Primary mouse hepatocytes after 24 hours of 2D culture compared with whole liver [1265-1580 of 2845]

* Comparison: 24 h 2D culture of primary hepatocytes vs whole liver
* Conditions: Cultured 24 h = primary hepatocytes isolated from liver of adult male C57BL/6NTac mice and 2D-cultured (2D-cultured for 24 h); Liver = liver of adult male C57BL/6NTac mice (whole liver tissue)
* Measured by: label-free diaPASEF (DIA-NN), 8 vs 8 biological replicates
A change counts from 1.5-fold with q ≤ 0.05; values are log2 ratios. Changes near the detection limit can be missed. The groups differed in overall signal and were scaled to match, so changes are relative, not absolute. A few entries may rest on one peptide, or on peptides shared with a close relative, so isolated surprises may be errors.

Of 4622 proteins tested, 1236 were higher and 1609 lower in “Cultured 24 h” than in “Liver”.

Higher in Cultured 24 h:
* Gnb1 (Guanine nucleotide-binding protein G(I)/G(S)/G(T) subunit beta-1): +1.5, 8/8 agree
* Cyp7b1 (Cytochrome P450 7B1): +1.5, 8/8 agree
* Aldh6a1 (Methylmalonate-semialdehyde/malonate-semialdehyde dehydrogenase [acylating], mitochondrial): +1.5, 8/8 agree
* Eif2b2 (Translation initiation factor eIF2B subunit beta): +1.5, 8/8 agree
* H1-3 (Histone H1.3): +1.5, 8/8 agree
* Wdr73 (Integrator complex assembly factor WDR73): +1.5, 8/8 agree
* Ppp2r1b (Serine/threonine-protein phosphatase 2A 65 kDa regulatory subunit A beta isoform): +1.5, 8/8 agree
* Cep170 (Centrosomal protein of 170 kDa): +1.5, 8/8 agree
* Etfb (Electron transfer flavoprotein subunit beta): +1.5, 8/8 agree
* Acat1 (Acetyl-CoA acetyltransferase, mitochondrial): +1.5, 8/8 agree
* Vmp1 (Vacuole membrane protein 1): +1.5, 8/8 agree
* Fhip2a (FHF complex subunit HOOK interacting protein 2A): +1.5, 8/8 agree
* Nsun2 (RNA cytosine C(5)-methyltransferase NSUN2): +1.5, 8/8 agree
* Paxbp1 (PAX3- and PAX7-binding protein 1): +1.5, 8/8 agree
* Faf2 (FAS-associated factor 2): +1.5, 8/8 agree
* Rps10 (Small ribosomal subunit protein eS10): +1.5, 8/8 agree
* Nsf (Vesicle-fusing ATPase): +1.5, 8/8 agree
* Ipo4 (Importin-4): +1.5, 8/8 agree
* Aldh9a1 (4-trimethylaminobutyraldehyde dehydrogenase): +1.5, 8/8 agree
* Bdh1 (D-beta-hydroxybutyrate dehydrogenase, mitochondrial): +1.5, 8/8 agree
* Dap3 (Small ribosomal subunit protein mS29): +1.5, 8/8 agree
* Pcca (Propionyl-CoA carboxylase alpha chain, mitochondrial): +1.5, 7/8 agree
* Ncbp2 (Nuclear cap-binding protein subunit 2): +1.5, 8/8 agree
* Atl3 (Atlastin-3): +1.5, 8/8 agree
* Iars2 (Isoleucine--tRNA ligase, mitochondrial): +1.5, 8/8 agree
* Prodh (Proline dehydrogenase 1, mitochondrial): +1.5, 8/8 agree
* Atp5mf (ATP synthase F(0) complex subunit f, mitochondrial): +1.5, 8/8 agree
* Pon2 (Serum paraoxonase/arylesterase 2): +1.5, 8/8 agree
* Tiprl (TIP41-like protein): +1.5, 8/8 agree
* Rbm39 (RNA-binding protein 39): +1.5, 8/8 agree
* Rala (Ras-related protein Ral-A): +1.5, 8/8 agree
* Otc (Ornithine transcarbamylase, mitochondrial): +1.5, 7/8 agree
* Ndufb8 (NADH dehydrogenase [ubiquinone] 1 beta subcomplex subunit 8, mitochondrial): +1.5, 8/8 agree
* Huwe1 (E3 ubiquitin-protein ligase HUWE1): +1.5, 8/8 agree
* Appl1 (DCC-interacting protein 13-alpha): +1.5, 8/8 agree
* Ppl (Periplakin): +1.4, 8/8 agree
* Mrpl27 (Large ribosomal subunit protein bL27m): +1.4, 8/8 agree
* Hadhb (Trifunctional enzyme subunit beta, mitochondrial): +1.4, 8/8 agree
* Drg2 (Developmentally-regulated GTP-binding protein 2): +1.4, 8/8 agree
* Pah (Phenylalanine-4-hydroxylase): +1.4, 8/8 agree
* F5 (Coagulation factor V): +1.4, 8/8 agree
* Myh9 (Myosin-9): +1.4, 8/8 agree
* Rps14 (Small ribosomal subunit protein uS11): +1.4, 8/8 agree
* Eif2b5 (Translation initiation factor eIF2B subunit epsilon): +1.4, 8/8 agree
* Ndufa10 (NADH dehydrogenase [ubiquinone] 1 alpha subcomplex subunit 10, mitochondrial): +1.4, 8/8 agree
* Snx6 (Sorting nexin-6): +1.4, 8/8 agree
* Sult1d1 (Sulfotransferase 1 family member D1): +1.4, 8/8 agree
* Snx4 (Sorting nexin-4): +1.4, 8/8 agree
* Aldh16a1 (Aldehyde dehydrogenase family 16 member A1): +1.4, 7/7 agree
* Umps (Uridine 5'-monophosphate synthase): +1.4, 8/8 agree
* Cct2 (T-complex protein 1 subunit beta): +1.4, 8/8 agree
* Iqgap2 (Ras GTPase-activating-like protein IQGAP2): +1.4, 8/8 agree
* Acaa1b/Acaa1a (3-ketoacyl-CoA thiolase B, peroxisomal): +1.4, 8/8 agree
* Tmx2 (Thioredoxin-related transmembrane protein 2): +1.4, 8/8 agree
* Cyp2c23 (Cytochrome P450 2C44): +1.4, 8/8 agree
* Sf3b6 (Splicing factor 3B subunit 6): +1.4, 7/7 agree
* Srp68 (Signal recognition particle subunit SRP68): +1.4, 8/8 agree
* Txndc9 (Thioredoxin domain-containing protein 9): +1.4, 8/8 agree
* Mrps23 (Small ribosomal subunit protein mS23): +1.4, 8/8 agree
* Scly (Selenocysteine lyase): +1.4, 8/8 agree
* Nmt1 (Glycylpeptide N-tetradecanoyltransferase 1): +1.4, 8/8 agree
* Mtch2 (Mitochondrial carrier homolog 2): +1.4, 6/8 agree
* Anxa11 (Annexin A11): +1.4, 8/8 agree
* Ruvbl1 (RuvB-like 1): +1.4, 8/8 agree
* Mnat1 (CDK-activating kinase assembly factor MAT1): +1.4, 8/8 agree
* Ugt2a3 (UDP-glucuronosyltransferase 2A3): +1.4, 7/8 agree
* Hdac1/Hdac2 (Histone deacetylase 1): +1.4, 8/8 agree
* Atp2b1 (Plasma membrane calcium-transporting ATPase 1): +1.4, 8/8 agree
* Oat (Ornithine aminotransferase, mitochondrial): +1.4, 8/8 agree
* Mrps10 (Small ribosomal subunit protein uS10m): +1.4, 7/8 agree
* Specc1 (Cytospin-B): +1.4, 8/8 agree
* Sirt5 (NAD-dependent protein deacylase sirtuin-5, mitochondrial): +1.4, 8/8 agree
* Baat (Bile acid-CoA:amino acid N-acyltransferase): +1.4, 8/8 agree
* Rcc1 (Regulator of chromosome condensation): +1.4, 8/8 agree
* Prpf31 (U4/U6 small nuclear ribonucleoprotein Prp31): +1.4, 8/8 agree
* P4ha1 (Prolyl 4-hydroxylase subunit alpha-1): +1.4, 8/8 agree
* Atp6ap1 (V-type proton ATPase subunit S1): +1.4, 8/8 agree
* Wrnip1 (ATPase WRNIP1): +1.4, 8/8 agree
* Tmem214 (Transmembrane protein 214): +1.4, 8/8 agree
* Eef1g (Elongation factor 1-gamma): +1.4, 8/8 agree
* Pde12 (2',5'-phosphodiesterase 12): +1.4, 7/7 agree
* Mtx2 (Metaxin-2): +1.4, 8/8 agree
* Ap2b1 (AP-2 complex subunit beta): +1.4, 8/8 agree
* Gpd2 (Glycerol-3-phosphate dehydrogenase, mitochondrial): +1.4, 7/8 agree
* Tuba4a/Tuba1c (Tubulin alpha-4A chain): +1.4, 8/8 agree
* Uqcrc1 (Cytochrome b-c1 complex subunit 1, mitochondrial): +1.4, 8/8 agree
* Agk (Acylglycerol kinase, mitochondrial): +1.4, 8/8 agree
* Bag2 (BAG family molecular chaperone regulator 2): +1.4, 8/8 agree
* Prpf19 (Pre-mRNA-processing factor 19): +1.4, 8/8 agree
* Ddx17 (Probable ATP-dependent RNA helicase DDX17): +1.4, 8/8 agree
* Clasp1/Clasp2 (CLIP-associating protein 1): +1.4, 8/8 agree
* Ufsp2 (Ufm1-specific protease 2): +1.4, 8/8 agree
* Aifm1 (Apoptosis-inducing factor 1, mitochondrial): +1.4, 8/8 agree
* Cox6c (Cytochrome c oxidase subunit 6C): +1.4, 8/8 agree
* Prpf6 (Pre-mRNA-processing factor 6): +1.4, 8/8 agree
* Pmpcb (Mitochondrial-processing peptidase subunit beta): +1.4, 8/8 agree
* Eif4a3 (Eukaryotic initiation factor 4A-III): +1.4, 8/8 agree
* Decr1 (2,4-dienoyl-CoA reductase [(3E)-enoyl-CoA-producing], mitochondrial): +1.4, 8/8 agree
* Ugt3a2 (UDP-glucuronosyltransferase 3A2): +1.4, 7/8 agree
* Eif3f (Eukaryotic translation initiation factor 3 subunit F): +1.4, 8/8 agree
* Pdha1 (Pyruvate dehydrogenase E1 component subunit alpha, somatic form, mitochondrial): +1.4, 8/8 agree
* Plekha7 (Pleckstrin homology domain-containing family A member 7): +1.3, 8/8 agree
* Cog2 (Conserved oligomeric Golgi complex subunit 2): +1.3, 8/8 agree
* Mlycd (Malonyl-CoA decarboxylase, mitochondrial): +1.3, 7/8 agree
* Mrps21 (Small ribosomal subunit protein bS21m): +1.3, 8/8 agree

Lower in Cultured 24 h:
* Klc4 (Kinesin light chain 4): -1.6, 8/8 agree
* Colec12 (Collectin-12): -1.6, 8/8 agree
* Ifi204 (Interferon-activable protein 204): -1.6, 8/8 agree
* Q922M7 (Ashwin): -1.6, 8/8 agree
* Grn (Progranulin): -1.6, 8/8 agree
* Stx16 (Syntaxin-16): -1.6, 8/8 agree
* Lgalsl (Galectin-related protein): -1.6, 8/8 agree
* Brd8 (Bromodomain-containing protein 8): -1.6, 8/8 agree
* Nsdhl (Sterol-4-alpha-carboxylate 3-dehydrogenase, decarboxylating): -1.6, 8/8 agree
* Supt6h (Transcription elongation factor SPT6): -1.6, 8/8 agree
* Ccdc91 (Coiled-coil domain-containing protein 91): -1.6, 8/8 agree
* Haus1 (HAUS augmin-like complex subunit 1): -1.6, 7/7 agree
* Atf7ip (Activating transcription factor 7-interacting protein 1): -1.6, 7/7 agree
* Dffa (DNA fragmentation factor subunit alpha): -1.6, 8/8 agree
* Ik (Protein Red): -1.6, 8/8 agree
* Pdcd2 (Programmed cell death protein 2): -1.6, 7/7 agree
* Zscan26 (Zinc finger and SCAN domain-containing protein 26): -1.6, 3/3 agree
* Fam114a1 (Protein Noxp20): -1.6, 8/8 agree
* Zcchc8 (Zinc finger CCHC domain-containing protein 8): -1.6, 8/8 agree
* Mcee (Methylmalonyl-CoA epimerase, mitochondrial): -1.6, 8/8 agree
* Naca (Nascent polypeptide-associated complex subunit alpha, muscle-specific form): -1.6, 8/8 agree
* Rybp (RING1 and YY1-binding protein): -1.6, 8/8 agree
* S100a11 (Protein S100-A11): -1.6, 8/8 agree
* Ddrgk1 (DDRGK domain-containing protein 1): -1.6, 8/8 agree
* Ctif (CBP80/20-dependent translation initiation factor): -1.6, 8/8 agree
* Denr (Density-regulated protein): -1.6, 8/8 agree
* Manbal (Protein MANBAL): -1.6, 8/8 agree
* Mtpn (Myotrophin): -1.6, 8/8 agree
* Rplp1 (Large ribosomal subunit protein P1): -1.6, 8/8 agree
* Rabif (Guanine nucleotide exchange factor MSS4): -1.6, 8/8 agree
* Shroom1 (Protein Shroom1): -1.6, 8/8 agree
* Alpl (Alkaline phosphatase, tissue-nonspecific isozyme): -1.6, 8/8 agree
* Alyref2 (Aly/REF export factor 2): -1.6, 8/8 agree
* Apoa5 (Apolipoprotein A-V): -1.6, 8/8 agree
* Txn (Thioredoxin): -1.6, 8/8 agree
* Mphosph10 (U3 small nucleolar ribonucleoprotein protein MPP10): -1.6, 8/8 agree
* Phactr4 (Phosphatase and actin regulator 4): -1.6, 8/8 agree
* Pdcd5 (Programmed cell death protein 5): -1.6, 8/8 agree
* Smagp (Small cell adhesion glycoprotein): -1.6, 8/8 agree
* Luc7l2 (Putative RNA-binding protein Luc7-like 2): -1.6, 8/8 agree
* Nsrp1 (Nuclear speckle splicing regulatory protein 1): -1.6, 8/8 agree
* Cnpy4 (Protein canopy homolog 4): -1.6, 8/8 agree
* Gkap1 (G kinase-anchoring protein 1): -1.6, 7/7 agree
* Svil (Supervillin): -1.6, 8/8 agree
* Pagr1a (PAXIP1-associated glutamate-rich protein 1A): -1.6, 8/8 agree
* Bcl9l (B-cell CLL/lymphoma 9-like protein): -1.6, 8/8 agree
* Psmd9 (26S proteasome non-ATPase regulatory subunit 9): -1.6, 8/8 agree
* Cilp2 (Cartilage intermediate layer protein 2): -1.6, 7/7 agree
* Dbnl (Drebrin-like protein): -1.6, 8/8 agree
* Fadd (FAS-associated death domain protein): -1.5, 8/8 agree
* Ttc36 (Tetratricopeptide repeat protein 36): -1.5, 8/8 agree
* Mtfr1 (Mitochondrial fission regulator 1): -1.5, 8/8 agree
* Lrp1 (Prolow-density lipoprotein receptor-related protein 1): -1.5, 8/8 agree
* Lzic (Protein LZIC): -1.5, 8/8 agree
* Q5EBG8 (Uncharacterized protein C1orf50 homolog): -1.5, 8/8 agree
* Snx18 (Sorting nexin-18): -1.5, 8/8 agree
* Ubr7 (Putative E3 ubiquitin-protein ligase UBR7): -1.5, 8/8 agree
* Phrf1 (PHD and RING finger domain-containing protein 1): -1.5, 8/8 agree
* Mylk (Myosin light chain kinase, smooth muscle): -1.5, 8/8 agree
* Nelfe (Negative elongation factor E): -1.5, 8/8 agree
* Ubxn7 (UBX domain-containing protein 7): -1.5, 8/8 agree
* Mblac1 (Metallo-beta-lactamase domain-containing protein 1): -1.5, 7/7 agree
* Coa6 (Cytochrome c oxidase assembly factor 6 homolog): -1.5, 8/8 agree
* Fcgrt (IgG receptor FcRn large subunit p51): -1.5, 8/8 agree
* Acin1 (Apoptotic chromatin condensation inducer in the nucleus): -1.5, 8/8 agree
* Anapc16 (Anaphase-promoting complex subunit 16): -1.5, 8/8 agree
* Polr2i (DNA-directed RNA polymerase II subunit RPB9): -1.5, 8/8 agree
* Ndel1 (Nuclear distribution protein nudE-like 1): -1.5, 8/8 agree
* Col18a1 (Collagen alpha-1(XVIII) chain): -1.5, 8/8 agree
* Sp3 (Transcription factor Sp3): -1.5, 8/8 agree
* Clip1 (CAP-Gly domain-containing linker protein 1): -1.5, 8/8 agree
* Ubap2l (Ubiquitin-associated protein 2-like): -1.5, 8/8 agree
* Aplp2 (Amyloid beta precursor like protein 2): -1.5, 8/8 agree
* Golga4 (Golgin subfamily A member 4): -1.5, 8/8 agree
* Znf706 (Zinc finger protein 706): -1.5, 8/8 agree
* Nsfl1c (NSFL1 cofactor p47): -1.5, 8/8 agree
* Proz (Vitamin K-dependent protein Z): -1.5, 8/8 agree
* Scpep1 (Retinoid-inducible serine carboxypeptidase): -1.5, 8/8 agree
* Zc3h18 (Zinc finger CCCH domain-containing protein 18): -1.5, 8/8 agree
* Pakap (PALM2-AKAP2 fusion protein): -1.5, 8/8 agree
* Pfdn6 (Prefoldin subunit 6): -1.5, 8/8 agree
* Ciao2b (Cytosolic iron-sulfur assembly component 2B): -1.5, 8/8 agree
* Nhsl3 (NHS-like protein 3): -1.5, 8/8 agree
* Rad23b (UV excision repair protein RAD23 homolog B): -1.5, 8/8 agree
* Serpinc1 (Antithrombin-III): -1.5, 8/8 agree
* COA4 (Cytochrome c oxidase assembly factor 4 homolog, mitochondrial): -1.5, 8/8 agree
* Cnpy3 (Protein canopy homolog 3): -1.5, 8/8 agree
* Tspan31 (Tetraspanin-31): -1.5, 8/8 agree
* Eif4b (Eukaryotic translation initiation factor 4B): -1.5, 8/8 agree
* Fabp5 (Fatty acid-binding protein 5): -1.5, 8/8 agree
* Uimc1 (BRCA1-A complex subunit RAP80): -1.5, 8/8 agree
* Stx7 (Syntaxin-7): -1.5, 8/8 agree
* Zbtb8os (Protein archease): -1.5, 8/8 agree
* Golm1 (Golgi membrane protein 1): -1.5, 8/8 agree
* Fam13a (Protein FAM13A): -1.5, 7/7 agree
* Phpt1 (14 kDa phosphohistidine phosphatase): -1.5, 8/8 agree
* Atp6v1g1 (V-type proton ATPase subunit G 1): -1.5, 8/8 agree
* Itgb1 (Integrin beta-1): -1.5, 8/8 agree
* Mea1 (Male-enhanced antigen 1): -1.5, 6/6 agree
* Rrp15 (RRP15-like protein): -1.5, 8/8 agree
* Gorasp2 (Golgi reassembly-stacking protein 2): -1.5, 8/8 agree
* Ss18 (Protein SSXT): -1.5, 6/6 agree
* Ccdc85c (Coiled-coil domain-containing protein 85C): -1.5, 7/7 agree
* Pabir1 (P2R1A-PPP2R2A-interacting phosphatase regulator 1): -1.5, 8/8 agree
* Jpt2 (Jupiter microtubule associated homolog 2): -1.5, 8/8 agree

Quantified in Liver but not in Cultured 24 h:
* Pphln1 (Periphilin-1): 7/8 replicates
* Pdlim2 (PDZ and LIM domain protein 2): 7/8 replicates
* Smg9 (Nonsense-mediated mRNA decay factor SMG9): 7/8 replicates
* Rnf169 (E3 ubiquitin-protein ligase RNF169): 7/8 replicates
* Crtc3 (CREB-regulated transcription coactivator 3): 8/8 replicates
* Msln (Mesothelin): 7/8 replicates
* Hmg20b (SWI/SNF-related matrix-associated actin-dependent regulator of chromatin subfamily E member 1-related): 8/8 replicates
* Neo1 (Neogenin): 8/8 replicates
* Atrn (Attractin): 8/8 replicates
* Cd276 (CD276 antigen): 7/8 replicates
* Foxa1 (Hepatocyte nuclear factor 3-alpha): 8/8 replicates
* Atxn1l (Ataxin-1-like): 8/8 replicates
* Arvcf (Splicing regulator ARVCF): 8/8 replicates
* Pcnt (Pericentrin): 8/8 replicates
* Cdc42ep2 (Cdc42 effector protein 2): 7/8 replicates
* Ptprf/Ptprd (Receptor-type tyrosine-protein phosphatase F): 8/8 replicates
* Cd84 (SLAM family member 5): 7/8 replicates
* Med26 (Mediator of RNA polymerase II transcription subunit 26): 8/8 replicates
* Lst1 (Leukocyte-specific transcript 1 protein): 8/8 replicates
* Ptpn18 (Tyrosine-protein phosphatase non-receptor type 18): 8/8 replicates
* Srebf1 (Sterol regulatory element-binding protein 1): 8/8 replicates
* Fam219a (Protein FAM219A): 7/8 replicates
* Kdm3b (Lysine-specific demethylase 3B): 8/8 replicates
* Rpain (RPA-interacting protein): 8/8 replicates
* Lpl (Lipoprotein lipase): 8/8 replicates
* Fblim1 (Filamin-binding LIM protein 1): 8/8 replicates
* Lysmd1 (LysM and putative peptidoglycan-binding domain-containing protein 1): 8/8 replicates
* Smpd2 (Sphingomyelin phosphodiesterase 2): 7/8 replicates
* Frmd4b (FERM domain-containing protein 4B): 8/8 replicates
* Nfkbia (NF-kappa-B inhibitor alpha): 8/8 replicates
* Rnf6 (E3 ubiquitin-protein ligase RNF6): 8/8 replicates
* Unk (RING finger protein unkempt homolog): 8/8 replicates
* Itga2b (Integrin alpha-IIb): 7/8 replicates
* Vipas39 (Spermatogenesis-defective protein 39 homolog): 7/8 replicates
* Pnpla6 (Patatin-like phospholipase domain-containing protein 6): 7/8 replicates
* Vsig10 (V-set and immunoglobulin domain-containing protein 10): 7/8 replicates
* Serpinb6 (Serpin B6): 8/8 replicates
* Pglyrp2 (N-acetylmuramoyl-L-alanine amidase): 7/8 replicates
* Plcb1 (1-phosphatidylinositol 4,5-bisphosphate phosphodiesterase beta-1): 7/8 replicates
* Med11 (Mediator of RNA polymerase II transcription subunit 11): 8/8 replicates
* Csf1r (Macrophage colony-stimulating factor 1 receptor): 8/8 replicates
* Tmem9 (Proton-transporting V-type ATPase complex assembly regulator TMEM9): 8/8 replicates
* Pcsk5 (Proprotein convertase subtilisin/kexin type 5): 8/8 replicates
* Scarf1 (Scavenger receptor class F member 1): 8/8 replicates
* Ccdc28b (Coiled-coil domain-containing protein 28B): 7/8 replicates
* Zkscan1 (Zinc finger protein with KRAB and SCAN domains 1): 7/8 replicates
* Frmd4a (FERM domain-containing protein 4A): 8/8 replicates
* Cfap97 (Cilia- and flagella-associated protein 97): 7/8 replicates
* Plac9 (Placenta-specific protein 9): 7/8 replicates
* Rbx1 (E3 ubiquitin-protein ligase RBX1): 8/8 replicates
* Igkv9-120 (Immunoglobulin kappa chain variable 9-120): 7/8 replicates
* Smpd1 (Sphingomyelin phosphodiesterase): 8/8 replicates
* Cep63 (Centrosomal protein of 63 kDa): 8/8 replicates
* Myct1 (Myc target protein 1): 8/8 replicates
* Tmem179b (Transmembrane protein 179B): 7/8 replicates
* Vgll4 (Transcription cofactor vestigial-like protein 4): 8/8 replicates
* Itgb3 (Integrin beta-3): 7/8 replicates
* Arhgap25 (Rho GTPase-activating protein 25): 8/8 replicates
* Glipr2 (Golgi-associated plant pathogenesis-related protein 1): 8/8 replicates
* Arhgap31 (Rho GTPase-activating protein 31): 8/8 replicates
* Myh3 (Myosin-3): 8/8 replicates
* Q8BGK9 (Uncharacterized protein C3orf18 homolog): 7/8 replicates
* Crocc (Rootletin): 8/8 replicates
* Fam219b (Protein FAM219B): 8/8 replicates
* Ppic (Peptidyl-prolyl cis-trans isomerase C): 8/8 replicates
* Thbd (Thrombomodulin): 8/8 replicates
* Rfx5 (DNA-binding protein Rfx5): 8/8 replicates
* Mb (Myoglobin): 7/8 replicates
* Paip2b (Polyadenylate-binding protein-interacting protein 2B): 8/8 replicates
* Ptprd (Receptor-type tyrosine-protein phosphatase delta): 8/8 replicates
* Dpf3 (Zinc finger protein DPF3): 7/8 replicates
* Rangrf (Ran guanine nucleotide release factor): 8/8 replicates
* Pear1 (Platelet endothelial aggregation receptor 1): 7/8 replicates
* P01643 (Ig kappa chain V-V region MOPC 173): 7/8 replicates
* Shq1 (Protein SHQ1 homolog): 7/8 replicates
* Ctnnbip1 (Beta-catenin-interacting protein 1): 8/8 replicates
* Stxbp6 (Syntaxin-binding protein 6): 8/8 replicates
* R3hdm2 (R3H domain-containing protein 2): 8/8 replicates
* Uchl1 (Ubiquitin carboxyl-terminal hydrolase isozyme L1): 7/8 replicates
* Prr16 (Protein Largen): 8/8 replicates
* Atcay (Caytaxin): 8/8 replicates
* Mindy2 (Ubiquitin carboxyl-terminal hydrolase MINDY-2): 8/8 replicates
* Bicral (BRD4-interacting chromatin-remodeling complex-associated protein-like): 8/8 replicates
* Mmrn1 (Multimerin-1): 7/8 replicates
* Tgfb1i1 (Transforming growth factor beta-1-induced transcript 1 protein): 7/8 replicates
* Pank1 (Pantothenate kinase 1): 7/8 replicates
* Fhl1 (Four and a half LIM domains protein 1): 8/8 replicates
* Inip (SOSS complex subunit C): 7/8 replicates
* Zfp646 (Zinc finger protein 646): 7/8 replicates
* Bpgm (Bisphosphoglycerate mutase): 8/8 replicates
* Tcf20 (Transcription factor 20): 8/8 replicates
* H2-T3 (H-2 class I histocompatibility antigen, TLA(B) alpha chain): 8/8 replicates
* Cxxc5 (CXXC-type zinc finger protein 5): 8/8 replicates
* Obp2a (Odorant-binding protein 2a): 8/8 replicates
* Ltbr (Tumor necrosis factor receptor superfamily member 3): 8/8 replicates
* Gps2 (G protein pathway suppressor 2): 8/8 replicates
* Odf2 (Outer dense fiber protein 2): 8/8 replicates
* Tpcn1 (Two pore calcium channel protein 1): 8/8 replicates
* Itfg2 (KICSTOR complex protein ITFG2): 8/8 replicates
* Amer1 (APC membrane recruitment protein 1): 8/8 replicates
* Hebp2 (Heme-binding protein 2): 7/8 replicates
* Igfbp5 (Insulin-like growth factor-binding protein 5): 7/8 replicates
* Rbm4b (RNA-binding protein 4B): 7/8 replicates
* Cyfip2/Cyfip1 (Cytoplasmic FMR1-interacting protein 2): 7/8 replicates
* Sh3bp5l (SH3 domain-binding protein 5-like): 8/8 replicates
* Pycard (Apoptosis-associated speck-like protein containing a CARD): 7/8 replicates